# Mus musculus Glycosylated lysosomal membrane protein (Glmp) [Q9JHJ3]

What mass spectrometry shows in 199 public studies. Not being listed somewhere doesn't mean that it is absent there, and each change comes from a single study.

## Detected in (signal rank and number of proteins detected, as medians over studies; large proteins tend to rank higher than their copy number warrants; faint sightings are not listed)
- liver-recruited macrophages: rank 340 of 4600 (1 study)
- podocytes: rank 780 of 7400 (1 study)
- 3T3-L1 adipocytes: rank 490 of 3000 (1 study)
- kidney tubules: rank 830 of 6100 (2 studies, 720 to 940)
- BV-2 cells: rank 1000 of 7100 (2 studies, 800 to 1300)
- C2C12 cells: rank 1200 of 7200 (1 study)
- mast cells: rank 1200 of 6600 (1 study)
- nucleus pulposus: rank 1100 of 4300 (1 study)
- gonadal white adipocytes: rank 1500 of 7600 (1 study)
- primary neurons: rank 1700 of 9200 (1 study)
- lymph node fibroblastic reticular cells: rank 1000 of 2800 (1 study)
- cultured microglia: rank 1700 of 7000 (1 study)
- GT1-7 cells: rank 1400 of 4200 (1 study)
- pulmonary artery smooth muscle cells: rank 1100 of 2200 (1 study)
- iKras PDAC cells: rank 1600 of 5100 (1 study)
- bone marrow-derived macrophages: rank 1600 of 5100 (9 studies, middle half 1200 to 1900)
- hepatocytes: rank 1700 of 5300 (2 studies, 1300 to 2100)
- pancreatic cancer cells: rank 2000 of 7100 (1 study)
- mini-oocytes: rank 1900 of 6000 (1 study)
- macrophages: rank 1800 of 5500 (2 studies, 750 to 2900)
- immortalized bone marrow-derived macrophages: rank 2000 of 6300 (1 study)
- IMG microglial cells: rank 2400 of 8100 (1 study)
- splenic red pulp macrophages: rank 2100 of 6400 (1 study)
- bone marrow-derived macrophages (Mus musculus with Mycobacterium avium): rank 1200 of 2100 (1 study)
- brain endothelial cells: rank 2200 of 6400 (2 studies, 2200 to 2300)
- BMA3.1A7 cells: rank 2100 of 5500 (1 study)
- RAW264.7 cells: rank 2100 of 5300 (3 studies, 1700 to 2200)
- microglia: rank 2200 of 5600 (8 studies, middle half 1800 to 2300)
- mIMCD3 cells: rank 2200 of 5400 (1 study)
- epididymal white adipose tissue: rank 2500 of 6700 (2 studies, 2200 to 2700)
- AML cells: rank 2300 of 5600 (1 study)
- gonadal adipose tissue: rank 2400 of 6400 (1 study)
- Hepa 1-6 cells: rank 2700 of 7800 (1 study)
- peritoneal macrophages: rank 2600 of 6800 (1 study)
- MIN6 cells: rank 2900 of 8300 (1 study)
- primary myoblasts: rank 2500 of 6000 (1 study)
- femur: rank 2600 of 6200 (1 study)
- N9 microglia: rank 2600 of 6300 (1 study)
- spinal cord macrophages: rank 3000 of 8400 (1 study)
- induced regulatory T cells: rank 2000 of 3800 (1 study)
- Hoxb8-derived neutrophils: rank 2100 of 3900 (1 study)
- alveolar macrophages: rank 2100 of 4000 (1 study)
- cerebral microvessels: rank 1600 of 2300 (1 study)
- liver endothelial cells: rank 2200 of 4100 (1 study)
- blastocyst: rank 2200 of 4300 (2 studies, 2000 to 2400)
- J774A.1 cells: rank 2600 of 5900 (1 study)
- subcutaneous white adipose tissue: rank 2700 of 6100 (3 studies, 2300 to 2800)
- small intestine: rank 2800 of 6900 (1 study)
- hippocampal neurons: rank 3100 of 8000 (1 study)
- cancer-associated fibroblasts: rank 2600 of 5500 (1 study)
- tenocytes: rank 2800 of 6200 (1 study)
- fetal liver HSPCs: rank 2000 of 3300 (1 study)
- intestine: rank 3100 of 7800 (2 studies, 2700 to 3500)
- forearm bone: rank 2900 of 6400 (1 study)
- lineage-negative bone marrow cells: rank 2300 of 4000 (1 study)
- ovary: rank 3200 of 7900 (1 study)
- pericytes: rank 2600 of 5000 (1 study)
- liver sinusoidal endothelial cells: rank 3000 of 6500 (1 study)
- full-grown oocytes: rank 2300 of 3800 (2 studies, 2200 to 2300)
- pelvis: rank 2900 of 6100 (1 study)
- NIH-3T3 cells: rank 2600 of 4900 (3 studies, 1600 to 3000)
- kidney: rank 2900 of 5900 (12 studies, middle half 2500 to 3400)
- calvaria: rank 2600 of 4600 (1 study)
- spleen: rank 3500 of 8100 (7 studies, 2200 to 4500)
- morula: rank 2200 of 3300 (1 study)
- lung neutrophils: rank 2400 of 3800 (1 study)
- bone marrow: rank 3400 of 7600 (2 studies, 2500 to 4400)
- visceral adipose tissue: rank 3700 of 8700 (1 study)
- muscle stem cells: rank 3300 of 6900 (1 study)
- spinal cord stem cell cultures: rank 2800 of 4900 (1 study)
- subcutaneous adipose tissue: rank 3800 of 8700 (1 study)
- hematopoietic progenitor cells: rank 3300 of 6600 (1 study)
- pancreas: rank 3500 of 7400 (2 studies, 3400 to 3600)
- MutuDC cells: rank 3300 of 6400 (1 study)
- marginal zone B cells: rank 2900 of 4900 (1 study)
- colon: rank 4000 of 9400 (2 studies, 3500 to 4500)
- splenic marginal zone B cells: rank 2900 of 4900 (1 study)
- thymus: rank 3700 of 7900 (2 studies, 3400 to 4000)
- distal colon: rank 3300 of 6000 (1 study)
- hepatoma cells: rank 3900 of 8600 (1 study)
- lung: rank 3600 of 7400 (6 studies, 2100 to 5300)
- ileum: rank 3300 of 6100 (1 study)
- cardiomyocytes: rank 3200 of 5500 (1 study)
- brown adipose tissue: rank 3600 of 7000 (2 studies, 3200 to 3900)
- pancreatic islets: rank 3700 of 7200 (4 studies, 3300 to 4600)
- Ba/F3 cells: rank 3300 of 5700 (1 study)
- hippocampus: rank 3600 of 6800 (3 studies, 3100 to 3800)
- embryonic stem cells: rank 3600 of 6800 (4 studies, 1600 to 4100)
- heart: rank 3200 of 5500 (1 study)
- liver: rank 3500 of 6200 (23 studies, middle half 3000 to 3800)
- embryonic fibroblasts: rank 3500 of 6400 (13 studies, middle half 1900 to 3700)
- Th2 cells: rank 3700 of 7100 (1 study)
- jejunum: rank 3900 of 7600 (2 studies, 3000 to 4800)
- proximal colon: rank 3400 of 5900 (1 study)
- neural stem cells: rank 3600 of 6500 (2 studies, 2400 to 4900)
- CD4+ T cells: rank 3700 of 6600 (4 studies, 3400 to 4700)
- intestinal epithelial cells: rank 3900 of 7300 (1 study)
- bEnd.3 cells: rank 3400 of 5600 (1 study)
- cortical astrocytes: rank 3800 of 6500 (1 study)
- neuroblastoma tumor: rank 4200 of 8200 (2 studies, 4200 to 4300)
- kidney glomerulus: rank 4400 of 8800 (1 study)
- retinal progenitor cells: rank 3200 of 4700 (1 study)
- large intestine: rank 4000 of 7300 (1 study)
- stomach: rank 4200 of 7700 (3 studies, 3800 to 5700)
- small cell lung cancer cells: rank 3600 of 5700 (1 study)
- activated CD4+ T cells: rank 3300 of 4800 (1 study)
- cortex: rank 4000 of 6700 (1 study)
- CD8 T cells: rank 4000 of 6900 (5 studies, 2200 to 4700)
- preosteoclasts: rank 3800 of 5600 (1 study)
- γδT17 cells: rank 4000 of 6100 (1 study)
- bone marrow inflammatory monocytes: rank 4200 of 6700 (1 study)
- fibroblasts: rank 4700 of 7900 (1 study)
- testis: rank 4700 of 7800 (4 studies, 3300 to 5800)
- thoracic aorta: rank 4800 of 7900 (1 study)
- cytotoxic T cells: rank 4500 of 6800 (3 studies, 2800 to 4600)
- T cells: rank 4900 of 7400 (1 study)
- glomeruli: rank 6300 of 9700 (1 study)

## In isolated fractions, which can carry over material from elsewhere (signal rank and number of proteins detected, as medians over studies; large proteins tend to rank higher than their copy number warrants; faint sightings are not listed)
- E0771 LM2 cells, plasma membrane: rank 370 of 3300 (1 study)
- B16-F1 cells, extracellular vesicles: rank 280 of 1500 (1 study)
- RAW264.7 cells, phagosomes: rank 490 of 2800 (1 study)
- B16-F1R2 cells, extracellular vesicles: rank 380 of 1500 (1 study)
- GT1-7 cells, light organelle pellet: rank 650 of 3500 (1 study)
- B16-F10 cells, extracellular vesicles: rank 450 of 1500 (1 study)
- C2C12 cells, cytoplasm: rank 1200 of 6900 (1 study)
- bone marrow, membranes: rank 1400 of 8500 (1 study)
- hepatic stellate cells, membranes: rank 1100 of 3900 (1 study)
- gonadal white adipocytes, culture medium: rank 1700 of 6900 (1 study)
- small intestinal epithelial cells, membranes: rank 1700 of 6400 (1 study)

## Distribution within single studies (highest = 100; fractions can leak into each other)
- BV-2 cells 100, cultured microglia 96, microglia 14
- kidney 100, gonadal adipose tissue 47, liver 46, bone marrow 45, down to brain 15
- fractions of 4T1 cells: motile vesicles 100, 2800 g pellet 16, blebbisomes 15, small extracellular vesicles 11, down to large extracellular vesicles 6

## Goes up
- trametinib plus nintedanib (7 days) vs untreated [secreted proteins in concentrated culture supernatant of mouse 9091 pancreatic cancer cells]: 1.6× (n=3)
- mTOR inhibitor (5 days) vs normal E4.5 [single pre-implantation mouse embryos]: 1.7× (n=4)
- Compound 27 Elovl1 inhibitor (5 days) vs vehicle [cytoplasmic fraction of bone marrow cells from INR leukemic mice co-cultured with bone marrow endothelial cells]: 2× (n=3)
- pexidartinib (PLX3397) microglia depletion vs untreated control [cerebrospinal fluid of 3-month-old C57BL/6J mice]: 1.8× (n=9)
- CYLD-deficient vs wild-type, day 3 of reprogramming [mouse embryonic fibroblasts and early iPSC colonies during reprogramming with Yamanaka factors]: 2.4× (n=3)
- 6-AN/Cys@ZIF-8 (24 h) vs untreated [mouse Hepa1-6 hepatoma cells]: 1.6× (n=4)
- Coxiella burnetii infection vs uninfected [extracellular vesicles from J774 mouse macrophage cultures]: 2.7×
- high-fat diet with ethanol in drinking water vs untreated [peptidisc membrane protein library from liver of mice]: 2.4× (n=3)
- 450 mOsm/l medium vs 350 mOsm/l control, both at 37 °C [quiescent primary lung fibroblasts from mice, grown to confluence in culture]: 1.6× (n=2)
- IL-4 vs untreated [cultured primary mouse mast cells]: 1.5× (n=4)
- IgE and IL-4 vs untreated [cultured primary mouse mast cells]: 1.8× (n=4)
- day 21 vs day 7 of osteogenic differentiation [matrix vesicles isolated from extracellular matrix of MC3T3-E1 mouse osteoblast cultures]: 1.5× (n=3)
- osmotic stress (sucrose 450 mosm/L, 24 h) vs control medium, both Bpgm knockdown [mouse embryonic fibroblast (MEF) cells]: 9.7× (n=5)
- Cln3Δex7/8 homozygous vs control, at 3 months of age [acutely isolated (CD11b MACS) microglia from mice]: 1.8× (n=5)
- Cln3Δex7/8 homozygous vs control, at 12 months of age [acutely isolated (CD11b MACS) microglia from mice]: 2.1× (n=4)
- 4F mini-oocytes (day 21) vs in vivo fully grown oocytes [oocyte-like cells (mini-oocytes) induced in culture from mouse embryonic stem cells vs fully grown oocytes collected from ovaries of mice]: 2× (n=3)
- 8F mini-oocytes (day 21) vs in vivo fully grown oocytes [oocyte-like cells (mini-oocytes) induced in culture from mouse embryonic stem cells vs fully grown oocytes collected from ovaries of mice]: 2.6× (n=3)
- valinomycin with oleic acid vs valinomycin alone [mouse NIH-3T3 fibroblasts]: quantified only in Valinomycin + oleic acid (n=3)
- beta-cell Vps41 knockout vs floxed control [pancreatic islets of female mice]: 3× (n=3)

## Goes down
- anti-IgM + IL-4 (40 h) vs naive [B cells purified from lymph nodes of adult C57BL/6 mice]: 1.7× (n=3)
- Igf2 GGCT motif deletion vs wild type [C2C12 mouse myoblast cell lysates]: 1.5×
- CD3/CD28 stimulation for 48 h vs not stimulated, Foxk1 knockout [CD8+ T cells from wild-type mice]: 1.8× (n=4)
- day 3 vs day 0 of reprogramming, wild-type [mouse embryonic fibroblasts and early iPSC colonies during reprogramming with Yamanaka factors]: 1.6× (n=3)
- 48 h of epiblast-like cell induction vs untreated [mouse embryonic stem cells (E14TG2a) differentiated towards epiblast-like cells]: 2.7× (n=4)
- 72 h of epiblast-like cell induction vs untreated [mouse embryonic stem cells (E14TG2a) differentiated towards epiblast-like cells]: 2.8× (n=4)
- Fbn1 G234D/G234D homozygous mutant vs wild type [secretome of cultured mouse dermal fibroblasts]: 1.7× (n=3)
- unilateral ureteral obstruction vs sham operation [kidney of adult mice]: 1.8× (n=5)
- IMT vs vehicle, both on a chow diet [ultrapure mitochondria isolated from liver of adult male C57BL/6N mice on a chow diet]: 1.7× (n=3)
- valinomycin vs vehicle [mouse NIH-3T3 fibroblasts]: quantified only in DMSO control (n=3)
- postnatal day 5 vs day 2 [oocytes isolated from mouse ovaries]: 2.2× (n=6)

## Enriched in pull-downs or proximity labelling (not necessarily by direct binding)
- LysoTag lysosome IP vs mock IP, wild-type VPS35 [anti-HA pull-downs from immortalized mouse embryonic fibroblasts]: 38× (n=6)
- LysoTag lysosome IP vs mock IP, VPS35 D620N [anti-HA pull-downs from immortalized mouse embryonic fibroblasts]: 28× (n=6)
- LysoTag lysosome IP vs mock IP [anti-HA pull-downs from homozygous VPS35 D620N knock-in mouse embryonic fibroblasts]: 20× (n=6)
- TMEM192-3xHA Lyso-IP vs TMEM192-2xFlag control IP [lysosomal immunoprecipitates from doxycycline-inducible Cas9 mouse embryonic fibroblasts expressing TMEM192 tags]: 4.2× (n=4)
- HRP-coated E. coli phagosome labeling vs unlabeled E. coli control [phagosome lumen proximity-labeling pull-downs from immortalized mouse bone marrow-derived macrophages]: quantified only in HRP E. coli (n=3)
- LysoTag (L+) lysosome IP vs control (L-) IP [lysosome immunoprecipitates from liver of adult mice]: 67× (n=3)
- TMEM192-3xHA anti-HA LysoIP vs untagged background, cells without human APOE [anti-HA lysosome immunoprecipitates from mouse Neuro-2a neuroblastoma cells]: 7.4× (n=3)
- TMEM192-3xHA anti-HA LysoIP vs untagged background, cells expressing human APOE3 [anti-HA lysosome immunoprecipitates from mouse Neuro-2a neuroblastoma cells]: 12× (n=3)
- TMEM192-3xHA anti-HA LysoIP vs untagged background, cells expressing human APOE4 [anti-HA lysosome immunoprecipitates from mouse Neuro-2a neuroblastoma cells]: 6.3× (n=3)

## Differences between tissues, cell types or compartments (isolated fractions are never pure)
- MoVes vs small EVs [extracellular vesicles from mouse 4T1 breast cancer cells]: 11× higher (n=3)
- MoVes vs large EVs [extracellular vesicles from mouse 4T1 breast cancer cells]: 15× higher (n=3)
- brain capillary fraction vs whole brain lysate [Mus musculus]: 4.5× higher (n=4)
- isolated brain endothelial cells vs full brain tissue [Mus musculus]: 4.9× higher (n=4)
- pDC vs cDC1 [Mus musculus]: 1.8× lower (n=4)